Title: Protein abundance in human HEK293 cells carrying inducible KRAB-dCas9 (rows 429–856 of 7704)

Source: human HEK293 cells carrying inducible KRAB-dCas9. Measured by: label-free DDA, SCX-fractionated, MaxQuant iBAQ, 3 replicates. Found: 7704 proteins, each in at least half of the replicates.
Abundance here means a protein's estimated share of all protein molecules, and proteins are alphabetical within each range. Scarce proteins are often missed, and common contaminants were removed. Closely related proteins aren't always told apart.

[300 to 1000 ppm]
Gene name	Description
ABRACL	Costars family protein ABRACL
ACAT2	Acetyl-CoA acetyltransferase, cytosolic
ACTR3	Actin-related protein 3
ADSS2	Adenylosuccinate synthetase isozyme 2
AHSA1	Activator of 90 kDa heat shock protein ATPase homolog 1
AKR1B1	Aldo-keto reductase family 1 member B1
ALYREF	THO complex subunit 4
API5	Apoptosis inhibitor 5
ARPC3	Actin-related protein 2/3 complex subunit 3
ARPC4	Actin-related protein 2/3 complex subunit 4
ATP1A1	Sodium/potassium-transporting ATPase subunit alpha-1
ATP5F1EP2/ATP5F1E	ATP synthase subunit epsilon-like protein, mitochondrial
ATP5ME	ATP synthase F(0) complex subunit e, mitochondrial
ATP5PB	ATP synthase peripheral stalk subunit b, mitochondrial
ATP5PO	ATP synthase peripheral stalk subunit OSCP, mitochondrial
BPNT1	3'(2'),5'-bisphosphate nucleotidase 1
BRIX1	Ribosome biogenesis protein BRX1 homolog
BTF3	Transcription factor BTF3
CAND1	Cullin-associated NEDD8-dissociated protein 1
CAP1	Adenylyl cyclase-associated protein 1
CAPRIN1	Caprin-1
CAPZB	F-actin-capping protein subunit beta
CBR1	Carbonyl reductase [NADPH] 1
CBX5	Chromobox protein homolog 5
CDC42	Cell division control protein 42 homolog
CDK1	Cyclin-dependent kinase 1
CFL2	Cofilin-2
CHMP4B	Charged multivesicular body protein 4b
CHORDC1	Cysteine and histidine-rich domain-containing protein 1
CMPK1	UMP-CMP kinase
CNBP	CCHC-type zinc finger nucleic acid binding protein
CNN3	Calponin-3
CORO1C	Coronin-1C
COX5A	Cytochrome c oxidase subunit 5A, mitochondrial
CSNK2B	Casein kinase II subunit beta
CTPS1	CTP synthase 1
DAD1	Dolichyl-diphosphooligosaccharide--protein glycosyltransferase subunit DAD1
DARS1	Aspartate--tRNA ligase, cytoplasmic
DAZAP1	DAZ-associated protein 1
DBI	Acyl-CoA-binding protein
DCTPP1	dCTP pyrophosphatase 1
DCUN1D5	DCN1-like protein 5
DDX1	ATP-dependent RNA helicase DDX1
DDX17	Probable ATP-dependent RNA helicase DDX17
DEK	Protein DEK
DPYSL5	Dihydropyrimidinase-related protein 5
EIF2S1	Eukaryotic translation initiation factor 2 subunit 1
EIF3C/EIF3CL	Eukaryotic translation initiation factor 3 subunit C
EIF3D	Eukaryotic translation initiation factor 3 subunit D
EIF3G	Eukaryotic translation initiation factor 3 subunit G
EIF3I	Eukaryotic translation initiation factor 3 subunit I
EIF3L	Eukaryotic translation initiation factor 3 subunit L
EIF3M	Eukaryotic translation initiation factor 3 subunit M
EIF4B	Eukaryotic translation initiation factor 4B
EIF5	Eukaryotic translation initiation factor 5
EIF6	Eukaryotic translation initiation factor 6
ELOB	Elongin-B
ENSA	Alpha-endosulfine
ENY2	Transcription and mRNA export factor ENY2
ESD	S-formylglutathione hydrolase
ETFA	Electron transfer flavoprotein subunit alpha, mitochondrial
FDPS	Farnesyl pyrophosphate synthase
FEN1	Flap endonuclease 1
FKBP3	Peptidyl-prolyl cis-trans isomerase FKBP3
G3BP2	Ras GTPase-activating protein-binding protein 2
GANAB	Neutral alpha-glucosidase AB
GLRX3	Glutaredoxin-3
GMPS	GMP synthase [glutamine-hydrolyzing]
GNB1	Guanine nucleotide-binding protein G(I)/G(S)/G(T) subunit beta-1
GNB4	Guanine nucleotide-binding protein subunit beta-4
GRB2	Growth factor receptor-bound protein 2
GSPT1	Eukaryotic peptide chain release factor GTP-binding subunit ERF3A
HADHA	Trifunctional enzyme subunit alpha, mitochondrial
HADHB	Trifunctional enzyme subunit beta, mitochondrial
HDAC2	Histone deacetylase 2
HDGF	Hepatoma-derived growth factor
HSD17B10	3-hydroxyacyl-CoA dehydrogenase type-2
HSPA6/HSPA7	Heat shock 70 kDa protein 6
HSPH1	Heat shock protein 105 kDa
IARS1	Isoleucine--tRNA ligase, cytoplasmic
IPO7	Importin-7
JPT1	Jupiter microtubule associated homolog 1
KARS1	Lysine--tRNA ligase
KCTD12	BTB/POZ domain-containing protein KCTD12
LRPPRC	Leucine-rich PPR motif-containing protein, mitochondrial
LTA4H	Leukotriene A-4 hydrolase
MCM3	DNA replication licensing factor MCM3
MCM4	DNA replication licensing factor MCM4
MCM5	DNA replication licensing factor MCM5
MCM7	DNA replication licensing factor MCM7
MCTS1/MCTS2	Malignant T-cell-amplified sequence 1
MRTO4	mRNA turnover protein 4 homolog
MT-ATP6	ATP synthase F(0) complex subunit a
MYL6B	Myosin light chain 6B
NARS1	Asparagine--tRNA ligase, cytoplasmic
NDUFAB1	Acyl carrier protein, mitochondrial
NME1	Nucleoside diphosphate kinase A
NOP56	Nucleolar protein 56
NUDC	Nuclear migration protein nudC
NUDT21	Cleavage and polyadenylation specificity factor subunit 5
OTUB1	Ubiquitin thioesterase OTUB1
PDCD10	Programmed cell death protein 10
PFDN6	Prefoldin subunit 6
PGD	6-phosphogluconate dehydrogenase, decarboxylating
PHF5A	PHD finger-like domain-containing protein 5A
PRDX5	Peroxiredoxin-5, mitochondrial
PRKDC	DNA-dependent protein kinase catalytic subunit
PSMA2	Proteasome subunit alpha type-2
PSMA7	Proteasome subunit alpha type-7
PSMB4	Proteasome subunit beta type-4
PSMB7	Proteasome subunit beta type-7
PSMC2	26S proteasome regulatory subunit 7
PSMC3	26S proteasome regulatory subunit 6A
PSMC4	26S proteasome regulatory subunit 6B
PSMC5	26S proteasome regulatory subunit 8
PSMC6	26S proteasome regulatory subunit 10B
PSMD11	26S proteasome non-ATPase regulatory subunit 11
PSMD4	26S proteasome non-ATPase regulatory subunit 4
PSMD6	26S proteasome non-ATPase regulatory subunit 6
PSPC1	Paraspeckle component 1
RAB14	Ras-related protein Rab-14
RAB1A	Ras-related protein Rab-1A
RAB2A	Ras-related protein Rab-2A
RAB6A	Ras-related protein Rab-6A
RARS1	Arginine--tRNA ligase, cytoplasmic
RBM14	RNA-binding protein 14
REEP5	Receptor expression-enhancing protein 5
RNH1	Ribonuclease inhibitor
RNPS1	RNA-binding protein with serine-rich domain 1
RPA2	Replication protein A 32 kDa subunit
RPA3	Replication protein A 14 kDa subunit
RPN1	Dolichyl-diphosphooligosaccharide--protein glycosyltransferase subunit 1
RPN2	Dolichyl-diphosphooligosaccharide--protein glycosyltransferase subunit 2
RPS15	Small ribosomal subunit protein uS19
RTRAF	RNA transcription, translation and transport factor protein
SAR1A	Small COPII coat GTPase SAR1A
SDHA	Succinate dehydrogenase [ubiquinone] flavoprotein subunit, mitochondrial
SDHB	Succinate dehydrogenase [ubiquinone] iron-sulfur subunit, mitochondrial
SEC61B	Protein transport protein Sec61 subunit beta
SEC61G	Protein transport protein Sec61 subunit gamma
SF3B1	Splicing factor 3B subunit 1
SF3B3	Splicing factor 3B subunit 3
SF3B5	Splicing factor 3B subunit 5
SKP1	S-phase kinase-associated protein 1
SLC25A5	ADP/ATP translocase 2
SND1	Staphylococcal nuclease domain-containing protein 1
SNX3	Sorting nexin-3
SRI	Sorcin
SRM	Spermidine synthase
SRSF6	Serine/arginine-rich splicing factor 6
SRSF9	Serine/arginine-rich splicing factor 9
SSR4	Translocon-associated protein subunit delta
STRAP	Serine-threonine kinase receptor-associated protein
SUMO1	Small ubiquitin-related modifier 1
SUPT16H	FACT complex subunit SPT16
TECR	Very-long-chain enoyl-CoA reductase
TIMM8A	Mitochondrial import inner membrane translocase subunit Tim8 A
TMX1	Thioredoxin-related transmembrane protein 1
TOMM22	Mitochondrial import receptor subunit TOM22 homolog
TOMM40	Mitochondrial import receptor subunit TOM40 homolog
TOP1	DNA topoisomerase 1
TRAP1	Heat shock protein 75 kDa, mitochondrial
TRIM4	E3 ubiquitin-protein ligase TRIM4
TRMT112	Multifunctional methyltransferase subunit TRM112-like protein
TSN	Translin
TXNDC12	Thioredoxin domain-containing protein 12
TXNDC17	Thioredoxin domain-containing protein 17
UBE2K	Ubiquitin-conjugating enzyme E2 K
UBE2L3/UBE2L5	Ubiquitin-conjugating enzyme E2 L3
UBE2V1	Ubiquitin-conjugating enzyme E2 variant 1
UBL5	Ubiquitin-like protein 5
VDAC3	Non-selective voltage-gated ion channel VDAC3
WDR77	Methylosome protein WDR77
YARS1	Tyrosine--tRNA ligase, cytoplasmic
YWHAH	14-3-3 protein eta

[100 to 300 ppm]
Gene	Name
AARS1	Alanine--tRNA ligase, cytoplasmic
AASDHPPT	L-aminoadipate-semialdehyde dehydrogenase-phosphopantetheinyl transferase
ABCE1	ATP-binding cassette sub-family E member 1
ACTL6A	Actin-like protein 6A
ACTR1A	Alpha-centractin
AIMP2	Aminoacyl tRNA synthase complex-interacting multifunctional protein 2
AKR1A1	Aldo-keto reductase family 1 member A1
ALDH18A1	Delta-1-pyrroline-5-carboxylate synthase
ANXA11	Annexin A11
AP2B1	AP-2 complex subunit beta
ARCN1	Coatomer subunit delta
ARF4	ADP-ribosylation factor 4
ATAD3A	ATPase family AAA domain-containing protein 3A
ATOX1	Copper transport protein ATOX1
ATP2A2	Sarcoplasmic/endoplasmic reticulum calcium ATPase 2
ATP5PF	ATP synthase peripheral stalk subunit F6, mitochondrial
ATP6V1A	V-type proton ATPase catalytic subunit A
ATXN10	Ataxin-10
BAX	Apoptosis regulator BAX
BCAS2	Pre-mRNA-splicing factor SPF27
BCLAF1	Bcl-2-associated transcription factor 1
BOLA2	BolA-like protein 2
BZW1	eIF5-mimic protein 2
CAD	Multifunctional protein CAD
CALU	Calumenin
CAPNS1	Calpain small subunit 1
CAPZA1	F-actin-capping protein subunit alpha-1
CARHSP1	Calcium-regulated heat-stable protein 1
CCDC124	Coiled-coil domain-containing protein 124
CD63	CD63 antigen
CD81	CD81 antigen
CDK4	Cyclin-dependent kinase 4
CDKN2A	Cyclin-dependent kinase inhibitor 2A
CELF1	CUGBP Elav-like family member 1
CHCHD2/CHCHD2P9	Coiled-coil-helix-coiled-coil-helix domain-containing protein 2
CHTOP	Chromatin target of PRMT1 protein
CIAPIN1	Anamorsin
CKS1B	Cyclin-dependent kinases regulatory subunit 1
CLIC4	Chloride intracellular channel protein 4
CLNS1A	Methylosome subunit pICln
CNPY2	Protein canopy homolog 2
COPA	Coatomer subunit alpha
COPS8	COP9 signalosome complex subunit 8
COX7C	Cytochrome c oxidase subunit 7C, mitochondrial
CRKL	Crk-like protein
CSDE1	Cold shock domain-containing protein E1
CTSD	Cathepsin D
CTTN	Src substrate cortactin
CUTA	Protein CutA
CYB5B	Cytochrome b5 type B
CYB5R3	NADH-cytochrome b5 reductase 3
DCTN2	Dynactin subunit 2
DDB1	DNA damage-binding protein 1
DDOST	Dolichyl-diphosphooligosaccharide--protein glycosyltransferase 48 kDa subunit
DDX18	ATP-dependent RNA helicase DDX18
DDX47	Probable ATP-dependent RNA helicase DDX47
DHFR	Dihydrofolate reductase
DLAT	Dihydrolipoyllysine-residue acetyltransferase component of pyruvate dehydrogenase complex, mitochondrial
DLD	Dihydrolipoyl dehydrogenase, mitochondrial
DNAJA1	DnaJ homolog subfamily A member 1
DNAJA2	DnaJ homolog subfamily A member 2
DNAJC7	DnaJ homolog subfamily C member 7
DRG1	Developmentally-regulated GTP-binding protein 1
DTNBP1	Dysbindin
DYNC1H1	Cytoplasmic dynein 1 heavy chain 1
DYNLRB1	Dynein light chain roadblock-type 1
DYNLT1	Dynein light chain Tctex-type 1
EBNA1BP2	Probable rRNA-processing protein EBP2
EDF1	Endothelial differentiation-related factor 1
EEF1E1	Eukaryotic translation elongation factor 1 epsilon-1
EFTUD2	116 kDa U5 small nuclear ribonucleoprotein component
EIF2S2	Eukaryotic translation initiation factor 2 subunit 2
EIF3J	Eukaryotic translation initiation factor 3 subunit J
EIF3K	Eukaryotic translation initiation factor 3 subunit K
EIF4E	Eukaryotic translation initiation factor 4E
ERP29	Endoplasmic reticulum resident protein 29
ETF1	Eukaryotic peptide chain release factor subunit 1
EWSR1	RNA-binding protein EWS
FAIM	Fas apoptotic inhibitory molecule 1
FAM162A	Protein FAM162A
FARSB	Phenylalanine--tRNA ligase beta subunit
FH	Fumarate hydratase, mitochondrial
FHL1	Four and a half LIM domains protein 1
FMC1/LUC7L2	Protein FMC1 homolog
GARS1	Glycine--tRNA ligase
GCSH	Glycine cleavage system H protein, mitochondrial
GLOD4	Glyoxalase domain-containing protein 4
GLUD1/GLUD2	Glutamate dehydrogenase 1, mitochondrial
GNAI2	Guanine nucleotide-binding protein G(i) subunit alpha-2
GNG5/GNG5B	Guanine nucleotide-binding protein G(I)/G(S)/G(O) subunit gamma-5
GNL3	Guanine nucleotide-binding protein-like 3
GOT1	Aspartate aminotransferase, cytoplasmic
GTF2I	General transcription factor II-I
H1-10	Histone H1.10
HAT1	Histone acetyltransferase type B catalytic subunit
HNRNPH2	Heterogeneous nuclear ribonucleoprotein H2
HSBP1	Heat shock factor-binding protein 1
HSD17B12	Very-long-chain 3-oxoacyl-CoA reductase
HYPK	Huntingtin-interacting protein K
IARS2	Isoleucine--tRNA ligase, mitochondrial
IMMT	MICOS complex subunit MIC60
IPO4	Importin-4
ITPA	Inosine triphosphate pyrophosphatase
KIF5B	Kinesin-1 heavy chain
KPNA4	Importin subunit alpha-3
KPNA6	Importin subunit alpha-7
LAMP1	Lysosome-associated membrane glycoprotein 1
LAP3	Cytosol aminopeptidase
LARS1	Leucine--tRNA ligase, cytoplasmic
LBR	Delta(14)-sterol reductase LBR
LMNA	Prelamin-A/C
LSM2	U6 snRNA-associated Sm-like protein LSm2
LSM3	U6 snRNA-associated Sm-like protein LSm3
LSM6	U6 snRNA-associated Sm-like protein LSm6
MAPK1	Mitogen-activated protein kinase 1
MARS1	Methionine--tRNA ligase, cytoplasmic
MAT2B	Methionine adenosyltransferase 2 subunit beta
MCM2	DNA replication licensing factor MCM2
MRPL11	Large ribosomal subunit protein uL11m
MRPS26	Small ribosomal subunit protein mS26
MTCH2	Mitochondrial carrier homolog 2
MTPN	Myotrophin
MYBBP1A	Myb-binding protein 1A
NAA10	N-alpha-acetyltransferase 10
NAA50	N-alpha-acetyltransferase 50
NAMPT	Nicotinamide phosphoribosyltransferase
NAP1L4	Nucleosome assembly protein 1-like 4
NAXE	NAD(P)H-hydrate epimerase
NDUFA5	NADH dehydrogenase [ubiquinone] 1 alpha subcomplex subunit 5
NDUFB1	NADH dehydrogenase [ubiquinone] 1 beta subcomplex subunit 1
NDUFB10	NADH dehydrogenase [ubiquinone] 1 beta subcomplex subunit 10
NDUFB9	NADH dehydrogenase [ubiquinone] 1 beta subcomplex subunit 9
NDUFS3	NADH dehydrogenase [ubiquinone] iron-sulfur protein 3, mitochondrial
NOLC1	Nucleolar and coiled-body phosphoprotein 1
NOP10	H/ACA ribonucleoprotein complex subunit 3
NOP2	28S rRNA (cytosine(4447)-C(5))-methyltransferase
NPEPPS	Puromycin-sensitive aminopeptidase
NPM3	Nucleoplasmin-3
NSUN2	RNA cytosine C(5)-methyltransferase NSUN2
NUDT5	ADP-sugar pyrophosphatase
OCIAD1	OCIA domain-containing protein 1
PABPC4	Polyadenylate-binding protein 4
PDAP1	28 kDa heat- and acid-stable phosphoprotein
PDCD6	Programmed cell death protein 6
PDCD6IP	Programmed cell death 6-interacting protein
PDHA1	Pyruvate dehydrogenase E1 component subunit alpha, somatic form, mitochondrial
PDHB	Pyruvate dehydrogenase E1 component subunit beta, mitochondrial
PDIA4	Protein disulfide-isomerase A4
PDLIM1	PDZ and LIM domain protein 1
PEF1	Peflin
PFAS	Phosphoribosylformylglycinamidine synthase
PFDN1	Prefoldin subunit 1
PFDN5	Prefoldin subunit 5
PFKP	ATP-dependent 6-phosphofructokinase, platelet type
POLR2L	DNA-directed RNA polymerases I, II, and III subunit RPABC5
PPIF	Peptidyl-prolyl cis-trans isomerase F, mitochondrial
PPIH	Peptidyl-prolyl cis-trans isomerase H
PPIL1	Peptidyl-prolyl cis-trans isomerase-like 1
PPM1G	Protein phosphatase 1G
PPP2R2A	Serine/threonine-protein phosphatase 2A 55 kDa regulatory subunit B alpha isoform
PRDX4	Peroxiredoxin-4
PRMT5	Protein arginine N-methyltransferase 5
PRPF8	Pre-mRNA-processing-splicing factor 8
PSAT1	Phosphoserine aminotransferase
PSMC1	26S proteasome regulatory subunit 4
PSMD12	26S proteasome non-ATPase regulatory subunit 12
PSMD13	26S proteasome non-ATPase regulatory subunit 13
PSMD2	26S proteasome non-ATPase regulatory subunit 2
PSMD3	26S proteasome non-ATPase regulatory subunit 3
PSMD7	26S proteasome non-ATPase regulatory subunit 7
PSMD8	26S proteasome non-ATPase regulatory subunit 8
PUF60	Poly(U)-binding-splicing factor PUF60
PYCR2	Pyrroline-5-carboxylate reductase 2
QKI	KH domain-containing RNA-binding protein QKI
RAB10	Ras-related protein Rab-10
RAE1	mRNA export factor RAE1
RALY	RNA-binding protein Raly
RBBP4	Histone-binding protein RBBP4
RBM39	RNA-binding protein 39
RBM4	RNA-binding protein 4
RBX1	E3 ubiquitin-protein ligase RBX1
RCN1	Reticulocalbin-1
RNPEP	Aminopeptidase B
RO60	RNA-binding protein RO60
RPA1	Replication protein A 70 kDa DNA-binding subunit
RPF2	Ribosome production factor 2 homolog
RPL7L1	Ribosomal protein uL30-like
RRP1B	Ribosomal RNA processing protein 1 homolog B
RRS1	Ribosome biogenesis regulatory protein homolog
S100A13	Protein S100-A13
SAE1	SUMO-activating enzyme subunit 1
SAFB	Scaffold attachment factor B1
SAP18	Histone deacetylase complex subunit SAP18
SARS1	Serine--tRNA ligase, cytoplasmic
SBDS	Ribosome maturation protein SBDS
SCP2	Sterol carrier protein 2
SEC22B	Vesicle-trafficking protein SEC22b
SEPTIN11	Septin-11
SEPTIN2	Septin-2
SEPTIN7	Septin-7
SF3A1	Splicing factor 3A subunit 1
SF3A2	Splicing factor 3A subunit 2
SF3A3	Splicing factor 3A subunit 3
SF3B2	Splicing factor 3B subunit 2
SF3B6	Splicing factor 3B subunit 6
SGTA	Small glutamine-rich tetratricopeptide repeat-containing protein alpha
SLC1A5	Neutral amino acid transporter B(0)
SLC25A11	Mitochondrial 2-oxoglutarate/malate carrier protein
SMAP	Small acidic protein
SMARCA5	SWI/SNF-related matrix-associated actin-dependent regulator of chromatin subfamily A member 5
SNRNP200	U5 small nuclear ribonucleoprotein 200 kDa helicase
SNRPA	U1 small nuclear ribonucleoprotein A
SORD	Sorbitol dehydrogenase
STUB1	E3 ubiquitin-protein ligase CHIP
TARDBP	TAR DNA-binding protein 43
TBCB	Tubulin-folding cofactor B
TFAM	Transcription factor A, mitochondrial
TIAL1	Nucleolysin TIAR
TIMM50	Mitochondrial import inner membrane translocase subunit TIM50
TIMM8B	Mitochondrial import inner membrane translocase subunit Tim8 B
TMED10	Transmembrane emp24 domain-containing protein 10
TMED2	Transmembrane emp24 domain-containing protein 2
TMEM109	Voltage-gated monoatomic cation channel TMEM109
TMEM33	Transmembrane protein 33
TMPO	Lamina-associated polypeptide 2, isoform alpha
TMSB4X	Thymosin beta-4
TNPO1	Transportin-1
TOMM20	Mitochondrial import receptor subunit TOM20 homolog
TOP2A	DNA topoisomerase 2-alpha
TPD52L2	Tumor protein D54
TUBA1A/TUBA3D/TUBA3C	Tubulin alpha-1A chain
TUBB2B	Tubulin beta-2B chain
TXNDC5	Thioredoxin domain-containing protein 5
UAP1	UDP-N-acetylhexosamine pyrophosphorylase
UBA2	SUMO-activating enzyme subunit 2
UCHL3	Ubiquitin carboxyl-terminal hydrolase isozyme L3
UCHL5	Ubiquitin carboxyl-terminal hydrolase isozyme L5
UFM1	Ubiquitin-fold modifier 1
UQCRB	Cytochrome b-c1 complex subunit 7
UQCRC1	Cytochrome b-c1 complex subunit 1, mitochondrial
UQCRC2	Cytochrome b-c1 complex subunit 2, mitochondrial
UQCRQ	Cytochrome b-c1 complex subunit 8
USP14	Ubiquitin carboxyl-terminal hydrolase 14
VAPA	Vesicle-associated membrane protein-associated protein A
VARS1	Valine--tRNA ligase
VBP1	Prefoldin subunit 3
VPS26A	Vacuolar protein sorting-associated protein 26A
VPS35	Vacuolar protein sorting-associated protein 35
VTA1	Vacuolar protein sorting-associated protein VTA1 homolog
WARS1	Tryptophan--tRNA ligase, cytoplasmic
WDR12	Ribosome biogenesis protein WDR12
WDR82	WD repeat-containing protein 82
ZC3H15	Zinc finger CCCH domain-containing protein 15